## Soluble proteome of Bradyrhizobium sp. HAMBI 2125 cultures during the switch to denitrification (1 to 265 of 2385)

Cultures of Bradyrhizobium sp. HAMBI 2125, a soil and root-nodule bacterium, were grown either well fed or starved of carbon and sampled over time as oxygen ran out and they switched to respiring nitrogen oxides. This strain denitrifies completely, using a periplasmic nitrate reductase (NapA), a copper nitrite reductase, nitric oxide reductase and N2O reductase (NosZ), but it lacks the membrane-bound nitrate reductase NarG. Contrary to the common view that N2O reduction weakens under carbon limitation, starved cultures reduced all available N2O before touching the nitrate provided. Cells were broken by bead beating in a mild detergent buffer, and only the water-soluble proteins left after centrifugation were analysed, with all conditions and time points considered together.

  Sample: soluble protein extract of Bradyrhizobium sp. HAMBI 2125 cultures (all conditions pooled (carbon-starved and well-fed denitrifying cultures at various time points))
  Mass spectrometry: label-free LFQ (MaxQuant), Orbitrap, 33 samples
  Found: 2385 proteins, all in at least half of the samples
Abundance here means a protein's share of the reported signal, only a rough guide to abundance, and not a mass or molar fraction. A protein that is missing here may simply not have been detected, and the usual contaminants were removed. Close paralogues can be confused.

Translation elongation factor Tu (376.73.peg.1345_1): 1.5%; Heat shock protein 60 family chaperone GroEL (376.73.peg.2973_1): 1.4%; Various polyols ABC transporter, substrate-binding protein (376.73.peg.4532_1): 1.1%; ATP synthase alpha chain (EC 3.6.3.14) (376.73.peg.467_1): 0.94%; Cold shock protein of CSP family (376.73.peg.1242_1): 0.83%; ATP synthase beta chain (EC 3.6.3.14) (376.73.peg.469_1): 0.81%; NADPH-dependent glyceraldehyde-3-phosphate dehydrogenase (EC 1.2.1.13) / NAD-dependent glyceraldehyde-3-phosphate dehydrogenase (EC 1.2.1.12) (376.73.peg.6923_1): 0.77%; TRAP transporter solute receptor, unknown substrate 6 (376.73.peg.6094_1): 0.75%; High-affinity leucine-specific transport system, periplasmic binding protein LivK (TC 3.A.1.4.1) (376.73.peg.7265_1): 0.65%; Heat shock protein 60 family co-chaperone GroES (376.73.peg.2972_1): 0.64%; ATP-dependent protease La (EC 3.4.21.53) Type I (376.73.peg.2235_1): 0.64%; Acetyl-CoA acetyltransferase (EC 2.3.1.9) (376.73.peg.7044_1): 0.59%; Translation elongation factor Ts (376.73.peg.7313_1): 0.58%; Aldehyde dehydrogenase (EC 1.2.1.3) (376.73.peg.8127_1): 0.58%; Histone-like bacterial DNA-binding protein (376.73.peg.2233_1): 0.55%; Glycerol ABC transporter, substrate-binding protein GlpV (376.73.peg.2713_1): 0.54%; Heat shock protein 60 family chaperone GroEL (376.73.peg.7559_1): 0.53%; Malate dehydrogenase (EC 1.1.1.37) (376.73.peg.5422_1): 0.5%; Glutamine synthetase type I (EC 6.3.1.2) (376.73.peg.5876_1): 0.48%; LSU ribosomal protein L7p/L12p (P1/P2) (376.73.peg.1336_1): 0.48%; Glutamate Aspartate periplasmic binding protein precursor GltI (TC 3.A.1.3.4) (376.73.peg.2825_1): 0.45%; Translation elongation factor G (376.73.peg.1344_1): 0.44%; ATP synthase F0 sector subunit b (EC 3.6.3.14) (376.73.peg.3320_1): 0.44%; Electron transfer flavoprotein, alpha subunit (376.73.peg.3887_1): 0.43%; Chaperone protein DnaK (376.73.peg.6048_1): 0.42%.
Nucleoside diphosphate kinase (EC 2.7.4.6) (376.73.peg.3582_1): 0.4%; RidA/YER057c/UK114 superfamily, group 2, YoaB-like protein (376.73.peg.3543_1): 0.4%; LSU ribosomal protein L24p (L26e) (376.73.peg.1358_1): 0.4%; Cold shock protein of CSP family (376.73.peg.2848_1): 0.39%; Citrate synthase (si) (EC 2.3.3.1) (376.73.peg.4282_1): 0.37%; hypothetical protein (376.73.peg.3214_1): 0.37%; SSU ribosomal protein S13p (S18e) (376.73.peg.1370_1): 0.36%; Molybdenum ABC transporter, substrate-binding protein ModA (376.73.peg.4922_1): 0.36%; Adenosylhomocysteinase (EC 3.3.1.1) (376.73.peg.1862_1): 0.35%; Ketol-acid reductoisomerase (NADP(+)) (EC 1.1.1.86) (376.73.peg.4375_1): 0.35%; Translation initiation factor 2 (376.73.peg.4585_1): 0.34%; Fructose-1,6-bisphosphatase, GlpX type (EC 3.1.3.11) (376.73.peg.1980_1): 0.34%; ABC transporter, substrate-binding protein (cluster 1, maltose/g3p/polyamine/iron) (376.73.peg.3717_1): 0.34%; hypothetical protein (376.73.peg.8405_1): 0.34%; Polyribonucleotide nucleotidyltransferase (EC 2.7.7.8) (376.73.peg.4590_1): 0.33%; hypothetical protein (376.73.peg.7335_1): 0.32%; DNA-directed RNA polymerase alpha subunit (EC 2.7.7.6) (376.73.peg.1372_1): 0.32%; SSU ribosomal protein S4p (S9e) @ SSU ribosomal protein S4p (S9e), zinc-independent (376.73.peg.3094_1): 0.32%; Superoxide dismutase (376.73.peg.4355_1): 0.31%; ATP synthase delta chain (EC 3.6.3.14) (376.73.peg.466_1): 0.31%; LSU ribosomal protein L20p (376.73.peg.7077_1): 0.3%; Copper-containing nitrite reductase (EC 1.7.2.1) (376.73.peg.5376_1): 0.3%, seen in 31 of 33; S-adenosylmethionine synthetase (EC 2.5.1.6) (376.73.peg.1861_1): 0.3%; High-affinity leucine-specific transport system, periplasmic binding protein LivK (TC 3.A.1.4.1) (376.73.peg.6629_1): 0.3%; ABC transporter, substrate-binding protein (cluster 7, di-/tri-carboxylate) (376.73.peg.2123_1): 0.3%.
RNA polymerase sigma factor RpoD (376.73.peg.5254_1): 0.3%; Protein-export protein SecB (maintains pre-export unfolded state) (376.73.peg.5485_1): 0.29%; LSU ribosomal protein L25p (376.73.peg.3166_1): 0.29%; LSU ribosomal protein L3p (L3e) (376.73.peg.1347_1): 0.28%; LSU ribosomal protein L22p (L17e) (376.73.peg.1352_1): 0.28%; Carbonic anhydrase, beta class (EC 4.2.1.1) (376.73.peg.4497_1): 0.27%; SSU ribosomal protein S3p (S3e) (376.73.peg.1353_1): 0.27%; Demethylmenaquinone methyltransferase-like protein (376.73.peg.6472_1): 0.27%; SSU ribosomal protein S16p (376.73.peg.8137_1): 0.27%; Isocitrate dehydrogenase (376.73.peg.3238_1): 0.27%; SSU ribosomal protein S9p (S16e) (376.73.peg.5857_1): 0.26%; 2-keto-4-pentenoate hydratase/2-oxohepta-3-ene-1,7-dioic acid hydratase (catechol pathway) (376.73.peg.3776_1): 0.26%; RidA/YER057c/UK114 superfamily, group 1 (376.73.peg.5056_1): 0.25%; Outer membrane protein, OmpA/MotB family (376.73.peg.8231_1): 0.25%; D-beta-hydroxybutyrate dehydrogenase (EC 1.1.1.30) (376.73.peg.2891_1): 0.25%; Two-component transcriptional response regulator, LuxR family (376.73.peg.4339_1): 0.25%; SSU ribosomal protein S1p (376.73.peg.5830_1): 0.24%; LSU ribosomal protein L10p (P0) (376.73.peg.1335_1): 0.24%; SSU ribosomal protein S15p (S13e) (376.73.peg.4588_1): 0.24%; hypothetical protein (376.73.peg.6451_1): 0.24%; LSU ribosomal protein L5p (L11e) (376.73.peg.1359_1): 0.24%; LSU ribosomal protein L9p (376.73.peg.7667_1): 0.23%; SSU ribosomal protein S5p (S2e) (376.73.peg.1364_1): 0.23%; Heat shock protein 60 family co-chaperone GroES (376.73.peg.7560_1): 0.23%; SSU ribosomal protein S2p (SAe) (376.73.peg.7314_1): 0.22%.
LSU ribosomal protein L11p (L12e) (376.73.peg.1332_1): 0.22%; ABC transporter, substrate-binding protein (cluster 1, maltose/g3p/polyamine/iron) (376.73.peg.5367_1): 0.22%; LSU ribosomal protein L16p (L10e) (376.73.peg.1354_1): 0.22%; Cell division trigger factor (EC 5.2.1.8) (376.73.peg.7207_1): 0.22%; LSU ribosomal protein L1p (L10Ae) (376.73.peg.1333_1): 0.21%; ATP synthase gamma chain (EC 3.6.3.14) (376.73.peg.468_1): 0.21%; Acetyl-CoA synthetase (EC 6.2.1.1) (376.73.peg.3189_1): 0.21%; L-amino acid ABC transporter (Glu/Asp/His/...), substrate-binding protein AapJ (376.73.peg.2688_1): 0.21%; peroxiredoxin (376.73.peg.7981_1): 0.21%; SSU ribosomal protein S8p (S15Ae) (376.73.peg.1361_1): 0.21%; SSU ribosomal protein S19p (S15e) (376.73.peg.1351_1): 0.21%; Glyoxalase family protein (376.73.peg.5311_1): 0.2%, seen in 32 of 33; Enolase (EC 4.2.1.11) (376.73.peg.5002_1): 0.2%; Electron transfer flavoprotein, beta subunit (376.73.peg.3886_1): 0.2%; Translation elongation factor P (376.73.peg.2009_1): 0.2%; LSU ribosomal protein L15p (L27Ae) (376.73.peg.1366_1): 0.2%; SSU ribosomal protein S10p (S20e) (376.73.peg.1346_1): 0.2%; ATP synthase epsilon chain (EC 3.6.3.14) (376.73.peg.470_1): 0.2%; Cold shock protein of CSP family (376.73.peg.4265_1): 0.2%; Peptidyl-prolyl cis-trans isomerase (EC 5.2.1.8) (376.73.peg.6681_1): 0.2%; SSU ribosomal protein S6p (376.73.peg.7664_1): 0.19%; Acetoacetyl-CoA reductase (EC 1.1.1.36) (376.73.peg.7045_1): 0.19%; Succinyl-CoA ligase (376.73.peg.5419_1): 0.19%; Xylose ABC transporter, periplasmic xylose-binding protein XylF (376.73.peg.1742_1): 0.19%; Aspartate aminotransferase (EC 2.6.1.1) (376.73.peg.5551_1): 0.19%.
Succinyl-CoA ligase (376.73.peg.5421_1): 0.19%; L-2-keto-3-deoxyarabonate dehydratase (EC 4.2.1.43) (376.73.peg.7987_1): 0.19%; 376.73.peg.7043_1: 0.19%; LSU ribosomal protein L6p (L9e) (376.73.peg.1362_1): 0.18%; UspA domain / CBS domain protein (376.73.peg.4699_1): 0.18%; SSU ribosomal protein S7p (S5e) (376.73.peg.1343_1): 0.18%; Methylmalonate-semialdehyde dehydrogenase (EC 1.2.1.27) (376.73.peg.1267_1): 0.18%; Nitrous-oxide reductase (EC 1.7.99.6) (376.73.peg.5171_1): 0.18%; 2-hydroxy-3-oxopropionate reductase (EC 1.1.1.60) (376.73.peg.5257_1): 0.18%; Single-stranded DNA-binding protein (376.73.peg.6688_1): 0.18%; 3-isopropylmalate dehydrogenase (EC 1.1.1.85) (376.73.peg.6238_1): 0.17%; 2,3,4,5-tetrahydropyridine-2,6-dicarboxylate N-succinyltransferase (EC 2.3.1.117) (376.73.peg.7579_1): 0.17%; Phosphoglycerate mutase (EC 5.4.2.11) (376.73.peg.6040_1): 0.17%; hypothetical protein (376.73.peg.5675_1): 0.17%; hypothetical protein (376.73.peg.1858_1): 0.16%; VirK protein homolog (376.73.peg.1414_1): 0.16%; Adenylosuccinate synthetase (EC 6.3.4.4) (376.73.peg.8088_1): 0.16%; hypothetical protein (376.73.peg.5782_1): 0.16%; TRAP transporter solute receptor, unknown substrate 5 (376.73.peg.5178_1): 0.16%; Malate synthase G (EC 2.3.3.9) (376.73.peg.2876_1): 0.16%; DNA-directed RNA polymerase beta subunit (EC 2.7.7.6) (376.73.peg.1337_1): 0.16%; Fumarylpyruvate hydrolase (EC 3.7.1.5) (376.73.peg.1873_1): 0.16%; LSU ribosomal protein L2p (L8e) (376.73.peg.1350_1): 0.16%; hypothetical protein (376.73.peg.4401_1): 0.15%; protein of unknown function DUF992 (376.73.peg.5552_1): 0.15%.
ABC transporter, substrate-binding protein (cluster 5, nickel/peptides/opines) (376.73.peg.6810_1): 0.15%; ABC transporter, substrate-binding protein (cluster 2, ribose/xylose/arabinose/galactose) (376.73.peg.4467_1): 0.15%, seen in 32 of 33; Cytochrome c, class I precursor (376.73.peg.3857_1): 0.15%; Histidine transport protein (substrate-binding) (376.73.peg.6154_1): 0.15%; LSU ribosomal protein L19p (376.73.peg.6217_1): 0.15%; Lactoylglutathione lyase (EC 4.4.1.5) (376.73.peg.2026_1): 0.15%; LSU ribosomal protein L17p (376.73.peg.1373_1): 0.15%; Pyruvate dehydrogenase E1 component beta subunit (EC 1.2.4.1) (376.73.peg.8129_1): 0.15%; Succinyl-CoA:3-ketoacid-coenzyme A transferase subunit A (EC 2.8.3.5) (376.73.peg.5372_1): 0.15%; TRAP transporter solute receptor, unknown substrate 1 (376.73.peg.5889_1): 0.15%; LSU ribosomal protein L18p (L5e) (376.73.peg.1363_1): 0.15%; ABC transporter, substrate-binding protein (cluster 4, leucine/isoleucine/valine/benzoate) (376.73.peg.4458_1): 0.15%; Threonine synthase (EC 4.2.3.1) (376.73.peg.6740_1): 0.14%; Flagellar hook-associated protein FliD (376.73.peg.7418_1): 0.14%; LSU ribosomal protein L4p (L1e) (376.73.peg.1348_1): 0.14%; Cytochrome c oxidase polypeptide II (EC 1.9.3.1) (376.73.peg.3304_1): 0.14%; Transcription termination protein NusA (376.73.peg.7178_1): 0.14%; LSU ribosomal protein L13p (L13Ae) (376.73.peg.5856_1): 0.14%; SSU ribosomal protein S12p (S23e) (376.73.peg.1342_1): 0.14%; Foldase protein PrsA precursor (EC 5.2.1.8) (376.73.peg.6748_1): 0.14%; MBL-fold metallo-hydrolase superfamily (376.73.peg.1982_1): 0.14%; ABC transporter, substrate-binding protein (cluster 4, leucine/isoleucine/valine/benzoate) (376.73.peg.5723_1): 0.14%; hypothetical protein (376.73.peg.2724_1): 0.14%; DNA-directed RNA polymerase beta subunit (EC 2.7.7.6) (376.73.peg.1338_1): 0.14%; TRAP-type transport system, periplasmic component, predicted N-acetylneuraminate-binding protein (376.73.peg.5175_1): 0.14%.
RNA-binding protein Hfq (376.73.peg.6025_1): 0.14%; D-3-phosphoglycerate dehydrogenase (EC 1.1.1.95) (376.73.peg.4910_1): 0.13%; SSU ribosomal protein S17p (S11e) (376.73.peg.1356_1): 0.13%; Thioredoxin (376.73.peg.5819_1): 0.13%; Nitrogen regulatory protein P-II, GlnK (376.73.peg.3222_1): 0.13%; Transcription antitermination protein NusG (376.73.peg.1331_1): 0.13%; Cold shock protein of CSP family (376.73.peg.3594_1): 0.13%, seen in 31 of 33; Heat shock protein 60 family chaperone GroEL (376.73.peg.43_1): 0.13%, seen in 32 of 33; Fructose-bisphosphate aldolase class II (EC 4.1.2.13) (376.73.peg.6925_1): 0.13%; SSU ribosomal protein S11p (S14e) (376.73.peg.1371_1): 0.13%; Aspartokinase (EC 2.7.2.4) (376.73.peg.6793_1): 0.13%; Aspartate-semialdehyde dehydrogenase (EC 1.2.1.11) (376.73.peg.6234_1): 0.13%; Two-component transcriptional response regulator, LuxR family (376.73.peg.7806_1): 0.13%; hypothetical protein (376.73.peg.6894_1): 0.13%; (2E,6E)-farnesyl diphosphate synthase (EC 2.5.1.10) (376.73.peg.8472_1): 0.13%; Inner membrane protein translocase and chaperone YidC, long form (376.73.peg.8387_1): 0.13%; Aconitate hydratase (EC 4.2.1.3) (376.73.peg.5435_1): 0.13%; Xaa-Pro dipeptidase (376.73.peg.253_1): 0.13%; Dihydrolipoamide succinyltransferase component (E2) of 2-oxoglutarate dehydrogenase complex (EC 2.3.1.61) (376.73.peg.458_1): 0.13%; 3-methylmercaptopropionyl-CoA ligase (EC 6.2.1.44) of DmdB2 type (376.73.peg.2578_1): 0.13%; Dihydrolipoamide acetyltransferase component of pyruvate dehydrogenase complex (EC 2.3.1.12) (376.73.peg.6743_1): 0.13%; Catalase-peroxidase KatG (EC 1.11.1.21) (376.73.peg.4591_1): 0.13%; DNA polymerase III beta subunit (EC 2.7.7.7) (376.73.peg.2139_1): 0.12%; S-formylglutathione hydrolase (EC 3.1.2.12) (376.73.peg.2219_1): 0.12%; Phosphoglycerate kinase (EC 2.7.2.3) (376.73.peg.6924_1): 0.12%.
LSU ribosomal protein L27p (376.73.peg.491_1): 0.12%; FIG040666: hypothetical protein perhaps implicated in de Novo purine biosynthesis (376.73.peg.3071_1): 0.12%; NAD(P) transhydrogenase alpha subunit (EC 1.6.1.2) (376.73.peg.6193_1): 0.12%; Guanine deaminase (EC 3.5.4.3) (376.73.peg.699_1): 0.12%; RNA polymerase ECF-type sigma factor (376.73.peg.4337_1): 0.12%; Glycerol-3-phosphate ABC transporter, substrate-binding protein UgpB (376.73.peg.5838_1): 0.12%; ATP-dependent Clp protease proteolytic subunit (EC 3.4.21.92) (376.73.peg.7206_1): 0.12%; Acyl carrier protein (376.73.peg.7659_1): 0.12%; ABC transporter, substrate-binding protein (cluster 4, leucine/isoleucine/valine/benzoate) (376.73.peg.3879_1): 0.12%; hypothetical protein (376.73.peg.4727_1): 0.12%; Serine hydroxymethyltransferase (EC 2.1.2.1) (376.73.peg.3478_1): 0.12%; Ribosome recycling factor (376.73.peg.7311_1): 0.12%; 2-oxoglutarate dehydrogenase E1 component (EC 1.2.4.2) (376.73.peg.5418_1): 0.11%; Enoyl-CoA hydratase [isoleucine degradation] (EC 4.2.1.17) / 3-hydroxyacyl-CoA dehydrogenase (EC 1.1.1.35) / 3-hydroxybutyryl-CoA epimerase (EC 5.1.2.3) (376.73.peg.7060_1): 0.11%; Alpha-ribazole-5-phosphate phosphatase (EC 3.1.3.73) (376.73.peg.7604_1): 0.11%; Aminotransferase, DegT/DnrJ/EryC1/StrS family (376.73.peg.1319_1): 0.11%; LSU ribosomal protein L23p (L23Ae) (376.73.peg.1349_1): 0.11%; hypothetical protein (376.73.peg.7977_1): 0.11%; 3-oxoadipyl-CoA thiolase (EC 2.3.1.174) (376.73.peg.8116_1): 0.11%; Aerobic carbon monoxide dehydrogenase (quinone), large chain (EC 1.2.5.3) (376.73.peg.4168_1): 0.11%; LSU ribosomal protein L31p @ LSU ribosomal protein L31p, zinc-independent (376.73.peg.6444_1): 0.11%; BUG/TctC family periplasmic protein (376.73.peg.3486_1): 0.11%; hypothetical protein (376.73.peg.2711_1): 0.11%; hypothetical protein (376.73.peg.2497_1): 0.11%, seen in 27 of 33; TRAP transporter solute receptor, unknown substrate 6 (376.73.peg.6257_1): 0.11%.
Dihydrolipoamide succinyltransferase component (E2) of 2-oxoglutarate dehydrogenase complex (EC 2.3.1.61) (376.73.peg.5417_1): 0.11%; TRAP-type transport system, periplasmic component, predicted N-acetylneuraminate-binding protein (376.73.peg.4063_1): 0.11%; ABC transporter, substrate-binding protein (cluster 4, leucine/isoleucine/valine/benzoate) (376.73.peg.7595_1): 0.1%; DNA-directed RNA polymerase omega subunit (EC 2.7.7.6) (376.73.peg.5781_1): 0.1%; 2-isopropylmalate synthase (EC 2.3.3.13) (376.73.peg.1946_1): 0.1%; 2,4-dihydroxyhept-2-ene-1,7-dioic acid aldolase (EC 4.1.2.52) (376.73.peg.2945_1): 0.1%; Dehydrogenases with different specificities (related to short-chain alcohol dehydrogenases) (376.73.peg.3772_1): 0.1%; Phosphoserine aminotransferase (EC 2.6.1.52) (376.73.peg.5567_1): 0.1%; hypothetical protein (376.73.peg.4822_1): 0.1%, seen in 22 of 33; Pyruvate dehydrogenase E1 component alpha subunit (EC 1.2.4.1) (376.73.peg.8128_1): 0.1%; hypothetical protein (376.73.peg.6952_1): 0.1%; Cytochrome c oxidase (cbb3-type) subunit CcoP (EC 1.9.3.1) (376.73.peg.1014_1): 0.1%, seen in 31 of 33; Ubiquinol-cytochrome C reductase, cytochrome B subunit (EC 1.10.2.2) / Ubiquinol-cytochrome C reductase, cytochrome C1 subunit (376.73.peg.5682_1): 0.1%; hypothetical protein (376.73.peg.3720_1): 0.1%; Bacterioferritin (EC 1.16.3.1) (376.73.peg.7697_1): 0.1%; Organic hydroperoxide resistance protein (376.73.peg.5836_1): 0.099%; LSU ribosomal protein L33p @ LSU ribosomal protein L33p, zinc-independent (376.73.peg.5068_1): 0.099%, seen in 27 of 33; HtrA protease/chaperone protein (376.73.peg.4385_1): 0.099%; hypothetical protein (376.73.peg.786_1): 0.099%; Dienelactone hydrolase family protein (376.73.peg.5681_1): 0.098%; ABC transporter, substrate-binding protein (cluster 2, ribose/xylose/arabinose/galactose) (376.73.peg.4432_1): 0.098%; 2-keto-3-deoxy-L-fuconate dehydrogenase (376.73.peg.3713_1): 0.098%; LSU ribosomal protein L14p (L23e) (376.73.peg.1357_1): 0.097%; SSU ribosomal protein S20p (376.73.peg.2136_1): 0.097%; hypothetical protein (376.73.peg.5578_1): 0.097%, seen in 31 of 33.
ABC transporter, substrate-binding protein (cluster 5, nickel/peptides/opines) (376.73.peg.4676_1): 0.097%; hypothetical protein (376.73.peg.4117_1): 0.096%; Dihydrodipicolinate synthase family protein RL4423 (376.73.peg.1620_1): 0.096%; Adenylate kinase (EC 2.7.4.3) (376.73.peg.1369_1): 0.096%; hypothetical protein (376.73.peg.4093_1): 0.096%; Ribonuclease E (EC 3.1.26.12) (376.73.peg.4654_1): 0.096%; Uncharacterized domain / RidA/YER057c/UK114 superfamily protein (376.73.peg.5058_1): 0.094%, seen in 32 of 33; Dihydrolipoamide dehydrogenase of 2-oxoglutarate dehydrogenase (EC 1.8.1.4) (376.73.peg.460_1): 0.094%; DksA family protein PA5536 (no Zn-finger) (376.73.peg.7153_1): 0.094%; 3-hydroxybutyryl-CoA dehydrogenase (EC 1.1.1.157) (376.73.peg.2176_1): 0.093%; Pyruvate,phosphate dikinase (EC 2.7.9.1) (376.73.peg.7474_1): 0.093%; hypothetical protein (376.73.peg.5600_1): 0.093%, seen in 32 of 33; NADH-ubiquinone oxidoreductase chain G (EC 1.6.5.3) (376.73.peg.5335_1): 0.092%; Ribitol 2-dehydrogenase (EC 1.1.1.56) (376.73.peg.4537_1): 0.092%; 3-ketoacyl-CoA thiolase (EC 2.3.1.16) (376.73.peg.3723_1): 0.092%; Putative oxidoreductase YncB (376.73.peg.1248_1): 0.091%; Aldehyde dehydrogenase (EC 1.2.1.3) (376.73.peg.951_1): 0.09%; hypothetical protein (376.73.peg.6081_1): 0.09%; ABC transporter, substrate-binding protein (cluster 3, basic aa/glutamine/opines) (376.73.peg.3928_1): 0.089%; hypothetical protein (376.73.peg.7162_1): 0.089%; Tripartite tricarboxylate transporter TctC family (376.73.peg.6946_1): 0.089%; Thiamine pyrophosphate-requiring enzymes (376.73.peg.6842_1): 0.088%; Phosphoenolpyruvate carboxykinase (376.73.peg.5746_1): 0.088%; D-alanine aminotransferase (EC 2.6.1.21) (376.73.peg.2821_1): 0.088%; ABC transporter, substrate-binding protein (cluster 4, leucine/isoleucine/valine/benzoate) (376.73.peg.4222_1): 0.088%.
Succinate dehydrogenase flavoprotein subunit (EC 1.3.5.1) (376.73.peg.7361_1): 0.088%; hypothetical protein (376.73.peg.8259_1): 0.087%; TRAP transporter solute receptor, unknown substrate 6 (376.73.peg.6093_1): 0.087%; Enoyl-CoA hydratase/isomerase (376.73.peg.3618_1): 0.087%; hypothetical protein (376.73.peg.6375_1): 0.087%; Dehydrogenases with different specificities (related to short-chain alcohol dehydrogenases) (376.73.peg.1966_1): 0.087%; Tryptophanyl-tRNA synthetase (EC 6.1.1.2) (376.73.peg.6646_1): 0.086%; S-(hydroxymethyl)glutathione dehydrogenase (EC 1.1.1.284) (376.73.peg.2184_1): 0.086%; 2,5-dioxovalerate dehydrogenase (EC 1.2.1.26) (376.73.peg.5461_1): 0.086%; Queuine tRNA-ribosyltransferase (EC 2.4.2.29) (376.73.peg.7950_1): 0.086%, seen in 18 of 33; Aerobic carbon monoxide dehydrogenase (quinone), small chain (EC 1.2.5.3) (376.73.peg.3009_1): 0.086%; Adenylosuccinate lyase (EC 4.3.2.2) @ SAICAR lyase (EC 4.3.2.2) (376.73.peg.3108_1): 0.084%; L-arabinose ABC transporter, substrate-binding protein AraF (376.73.peg.4520_1): 0.084%; ABC transporter, substrate-binding protein (cluster 5, nickel/peptides/opines) (376.73.peg.2486_1): 0.084%; ABC transporter, substrate-binding protein (cluster 4, leucine/isoleucine/valine/benzoate) (376.73.peg.2102_1): 0.083%.

Elongation factor Tu, the GroEL/GroES chaperonin and ATP synthase subunits lead the list, alongside many periplasmic substrate-binding proteins of ABC and TRAP transporters, a pattern typical of alphaproteobacteria. The copper-containing nitrite reductase, one of the denitrification enzymes, ranks among the more abundant proteins. Values are each protein's percentage of the summed intensity of all proteins, so they are relative shares, not absolute amounts. Because only soluble proteins were recovered, membrane-embedded enzymes such as the nitric oxide reductase are poorly represented.